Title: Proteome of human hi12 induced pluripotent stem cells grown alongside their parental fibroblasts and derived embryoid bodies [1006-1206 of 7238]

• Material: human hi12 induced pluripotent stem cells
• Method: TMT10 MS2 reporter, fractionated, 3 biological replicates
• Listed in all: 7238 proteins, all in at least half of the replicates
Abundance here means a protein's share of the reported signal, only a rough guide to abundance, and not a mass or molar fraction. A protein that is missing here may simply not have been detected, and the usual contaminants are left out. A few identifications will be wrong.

gene,protein,share (%)
TBL3,Transducin beta-like protein 3,0.026
ILKAP,Integrin-linked kinase-associated serine/threonine phosphatase 2C,0.026
EEF1B2,Elongation factor 1-beta,0.026
RPS5,Small ribosomal subunit protein uS7,0.026
GRB2,Growth factor receptor-bound protein 2,0.026
RIOK1,Serine/threonine-protein kinase RIO1,0.026
ALDH3A2,Aldehyde dehydrogenase family 3 member A2,0.026
PPWD1,Peptidylprolyl isomerase domain and WD repeat-containing protein 1,0.026
ADD1,Alpha-adducin,0.026
FUS,RNA-binding protein FUS,0.026
ALDH4A1,"Delta-1-pyrroline-5-carboxylate dehydrogenase, mitochondrial",0.026
AHSA1,Activator of 90 kDa heat shock protein ATPase homolog 1,0.026
OXCT1,"Succinyl-CoA:3-ketoacid coenzyme A transferase 1, mitochondrial",0.026
GTF2F2,General transcription factor IIF subunit 2,0.026
RPL31,Large ribosomal subunit protein eL31,0.026
THOC5,THO complex subunit 5,0.026
RRM2,Ribonucleoside-diphosphate reductase subunit M2,0.026
MPRIP,Myosin phosphatase Rho-interacting protein,0.026
MYO1C,Unconventional myosin-Ic,0.025
GTF3C4,General transcription factor 3C polypeptide 4,0.025
ARFGAP2,ADP-ribosylation factor GTPase-activating protein 2,0.025
PTPRZ1,Receptor-type tyrosine-protein phosphatase zeta,0.025
PAWR,PRKC apoptosis WT1 regulator protein,0.025
CLTA,Clathrin light chain A,0.025
PPA1,Inorganic pyrophosphatase,0.025
PRPF4,U4/U6 small nuclear ribonucleoprotein Prp4,0.025
TXLNA,Alpha-taxilin,0.025
NSDHL,"Sterol-4-alpha-carboxylate 3-dehydrogenase, decarboxylating",0.025
PEBP1,Phosphatidylethanolamine-binding protein 1,0.025
AGL,Glycogen debranching enzyme,0.025
STAT1,Signal transducer and activator of transcription 1-alpha/beta,0.025
STAG2,Cohesin subunit SA-2,0.025
RBM22,Pre-mRNA-splicing factor RBM22,0.025
FAM136A,Protein FAM136A,0.025
YTHDC2,3'-5' RNA helicase YTHDC2,0.025
ZC3H18,Zinc finger CCCH domain-containing protein 18,0.025
POLD3,DNA polymerase delta subunit 3,0.025
PREP,Prolyl endopeptidase,0.025
CDK11B,Cyclin-dependent kinase 11B,0.025
TSNAX,Translin-associated protein X,0.025
ZC3H7B,Zinc finger CCCH domain-containing protein 7B,0.025
NEDD8,Ubiquitin-like protein NEDD8,0.025
GCLC,Glutamate--cysteine ligase catalytic subunit,0.025
IVD,"Isovaleryl-CoA dehydrogenase, mitochondrial",0.025
LRPAP1,Alpha-2-macroglobulin receptor-associated protein,0.025
ZC3H11A,Zinc finger CCCH domain-containing protein 11A,0.025
FTSJ3,pre-rRNA 2'-O-ribose RNA methyltransferase FTSJ3,0.025
ANK3,Ankyrin-3,0.025
SARNP,SAP domain-containing ribonucleoprotein,0.025
PXN,Paxillin,0.025
PPAT,Amidophosphoribosyltransferase,0.025
CPNE3,Copine-3,0.025
AIF1L,Allograft inflammatory factor 1-like,0.025
CKAP2,Cytoskeleton-associated protein 2,0.025
AIMP2,Aminoacyl tRNA synthase complex-interacting multifunctional protein 2,0.025
PFKM,"ATP-dependent 6-phosphofructokinase, muscle type",0.025
ACO1,Cytoplasmic aconitate hydratase,0.025
VRK1,Serine/threonine-protein kinase VRK1,0.025
USP8,Ubiquitin carboxyl-terminal hydrolase 8,0.025
METTL13,eEF1A lysine and N-terminal methyltransferase,0.025
MOV10,Helicase MOV-10,0.025
TBRG4,FAST kinase domain-containing protein 4,0.025
ANP32A,Acidic leucine-rich nuclear phosphoprotein 32 family member A,0.025
GLDC,"Glycine dehydrogenase (decarboxylating), mitochondrial",0.025
TBCB,Tubulin-folding cofactor B,0.025
PMPCA,Mitochondrial-processing peptidase subunit alpha,0.025
HBS1L,HBS1-like protein,0.024
DNAJC2,DnaJ homolog subfamily C member 2,0.024
CRNKL1,Crooked neck-like protein 1,0.024
SCFD1,Sec1 family domain-containing protein 1,0.024
SMARCC2,SWI/SNF related BAF chromatin remodeling complex subunit C2,0.024
RPF2,Ribosome production factor 2 homolog,0.024
DNAJB1,DnaJ homolog subfamily B member 1,0.024
POLDIP3,Polymerase delta-interacting protein 3,0.024
DNAJC8,DnaJ homolog subfamily C member 8,0.024
EIF5A/EIF5AL1,Eukaryotic translation initiation factor 5A-1,0.024
TPT1,Translationally-controlled tumor protein,0.024
MRPS5,Small ribosomal subunit protein uS5m,0.024
RPL19,Large ribosomal subunit protein eL19,0.024
PNKP,Bifunctional polynucleotide phosphatase/kinase,0.024
PTPN12,Tyrosine-protein phosphatase non-receptor type 12,0.024
RRP1,Ribosomal RNA processing protein 1 homolog A,0.024
RBM10,RNA-binding protein 10,0.024
FLOT1,Flotillin-1,0.024
C19orf53,Leydig cell tumor 10 kDa protein homolog,0.024
UQCRFS1/UQCRFS1P1,"Cytochrome b-c1 complex subunit Rieske, mitochondrial",0.024
RRAS2,Ras-related protein R-Ras2,0.024
PXDN,Peroxidasin homolog,0.024
RPS21,Small ribosomal subunit protein eS21,0.024
LSS,Lanosterol synthase,0.024
FAF2,FAS-associated factor 2,0.024
OSBP,Oxysterol-binding protein 1,0.024
ABCF3,ATP-binding cassette sub-family F member 3,0.024
PPIG,Peptidyl-prolyl cis-trans isomerase G,0.024
MTDH,Protein LYRIC,0.024
HNRNPUL2,Heterogeneous nuclear ribonucleoprotein U-like protein 2,0.024
SRSF2,Serine/arginine-rich splicing factor 2,0.024
VIL1,Villin-1,0.024
DLAT,"Dihydrolipoyllysine-residue acetyltransferase component of pyruvate dehydrogenase complex, mitochondrial",0.024
LMAN1,Protein ERGIC-53,0.024
YTHDC1,YTH domain-containing protein 1,0.024
MTCL1,Microtubule cross-linking factor 1,0.024
WTAP,Pre-mRNA-splicing regulator WTAP,0.024
TAX1BP1,Tax1-binding protein 1,0.024
RAB10,Ras-related protein Rab-10,0.024
RPS17,Small ribosomal subunit protein eS17,0.024
IDI1,Isopentenyl-diphosphate Delta-isomerase 1,0.024
SMU1,WD40 repeat-containing protein SMU1,0.024
TRMT10C,tRNA methyltransferase 10 homolog C,0.024
RPL35A,Large ribosomal subunit protein eL33,0.024
RAB6A,Ras-related protein Rab-6A,0.024
CARMIL1,F-actin-uncapping protein LRRC16A,0.024
MRE11,Double-strand break repair protein MRE11,0.024
GPC4,Glypican-4,0.024
IQGAP2,Ras GTPase-activating-like protein IQGAP2,0.024
NOM1,Nucleolar MIF4G domain-containing protein 1,0.024
AGPS,"Alkyldihydroxyacetonephosphate synthase, peroxisomal",0.024
DLG1,Disks large homolog 1,0.024
PTGES3,Prostaglandin E synthase 3,0.023
H1-4,Histone H1.4,0.023
MRPL44,Large ribosomal subunit protein mL44,0.023
CYFIP1,Cytoplasmic FMR1-interacting protein 1,0.023
CBR1,Carbonyl reductase [NADPH] 1,0.023
NUP88,Nuclear pore complex protein Nup88,0.023
VDAC2,Non-selective voltage-gated ion channel VDAC2,0.023
HAUS6,HAUS augmin-like complex subunit 6,0.023
SETDB1,Histone-lysine N-methyltransferase SETDB1,0.023
ZC3H14,Zinc finger CCCH domain-containing protein 14,0.023
BRD4,Bromodomain-containing protein 4,0.023
FANCD2,Fanconi anemia group D2 protein,0.023
RAB1A,Ras-related protein Rab-1A,0.023
PKN1,Serine/threonine-protein kinase N1,0.023
ACTR2,Actin-related protein 2,0.023
ACAT2,"Acetyl-CoA acetyltransferase, cytosolic",0.023
THYN1,Thymocyte nuclear protein 1,0.023
YBX1,Y-box-binding protein 1,0.023
SMG1,Serine/threonine-protein kinase SMG1,0.023
NUP160,Nuclear pore complex protein Nup160,0.023
CTSD,Cathepsin D,0.023
PRMT1,Protein arginine N-methyltransferase 1,0.023
ALAS1,"5-aminolevulinate synthase, non-specific, mitochondrial",0.023
PSMA7,Proteasome subunit alpha type-7,0.023
ZNF326,DBIRD complex subunit ZNF326,0.023
PSME4,Proteasome activator complex subunit 4,0.023
PGM3,Phosphoacetylglucosamine mutase,0.023
RFC5,Replication factor C subunit 5,0.023
WARS1,"Tryptophan--tRNA ligase, cytoplasmic",0.023
ZC3H7A,Zinc finger CCCH domain-containing protein 7A,0.023
HGS,Hepatocyte growth factor-regulated tyrosine kinase substrate,0.023
CSTF2T,Cleavage stimulation factor subunit 2 tau variant,0.023
C1QBP,"Complement component 1 Q subcomponent-binding protein, mitochondrial",0.023
YME1L1,ATP-dependent zinc metalloprotease YME1L1,0.023
CORO1C,Coronin-1C,0.023
RO60,RNA-binding protein RO60,0.023
TCF20,Transcription factor 20,0.023
POLR3B,DNA-directed RNA polymerase III subunit RPC2,0.023
DDX6,Probable ATP-dependent RNA helicase DDX6,0.023
IPO4,Importin-4,0.023
SDAD1,Protein SDA1 homolog,0.023
ATP6V1A,V-type proton ATPase catalytic subunit A,0.023
PSMC4,26S proteasome regulatory subunit 6B,0.023
CPT2,"Carnitine O-palmitoyltransferase 2, mitochondrial",0.023
SPART,Spartin,0.023
PWP2,Periodic tryptophan protein 2 homolog,0.023
SEC24C,Protein transport protein Sec24C,0.023
EIF1AX,"Eukaryotic translation initiation factor 1A, X-chromosomal",0.023
BAZ2A,Bromodomain adjacent to zinc finger domain protein 2A,0.023
RPLP0/RPLP0P6,Large ribosomal subunit protein uL10,0.023
SCRN1,Secernin-1,0.023
POLR1E,DNA-directed RNA polymerase I subunit RPA49,0.023
PPP2CA,Serine/threonine-protein phosphatase 2A catalytic subunit alpha isoform,0.023
ITPR3,"Inositol 1,4,5-trisphosphate-gated calcium channel ITPR3",0.023
PDPR,"Pyruvate dehydrogenase phosphatase regulatory subunit, mitochondrial",0.023
MRTO4,mRNA turnover protein 4 homolog,0.023
CTBP1,C-terminal-binding protein 1,0.023
ARHGEF1,Rho guanine nucleotide exchange factor 1,0.023
PRDX6,Peroxiredoxin-6,0.023
OCIAD2,OCIA domain-containing protein 2,0.023
PRIM2,DNA primase large subunit,0.023
ARHGEF7,Rho guanine nucleotide exchange factor 7,0.023
CTTNBP2NL,CTTNBP2 N-terminal-like protein,0.023
LAMB1,Laminin subunit beta-1,0.023
EIF2AK2,"Interferon-induced, double-stranded RNA-activated protein kinase",0.023
SOX2,Transcription factor SOX-2,0.023
PHIP,PH-interacting protein,0.023
UTP15,U3 small nucleolar RNA-associated protein 15 homolog,0.023
TTC27,Tetratricopeptide repeat protein 27,0.023
REXO2,"Oligoribonuclease, mitochondrial",0.023
C11orf98,Uncharacterized protein C11orf98,0.023
MRPS27,Small ribosomal subunit protein mS27,0.023
GSTP1,Glutathione S-transferase P,0.022
WAPL,Wings apart-like protein homolog,0.022
AHCYL1,S-adenosylhomocysteine hydrolase-like protein 1,0.022
RPL15,Large ribosomal subunit protein eL15,0.022
RPL23,Large ribosomal subunit protein uL14,0.022
NOSIP,Nitric oxide synthase-interacting protein,0.022
ESYT1,Extended synaptotagmin-1,0.022
FLOT2,Flotillin-2,0.022
TUT4,Terminal uridylyltransferase 4,0.022
PARK7,Parkinson disease protein 7,0.022
SCD,Stearoyl-CoA desaturase,0.022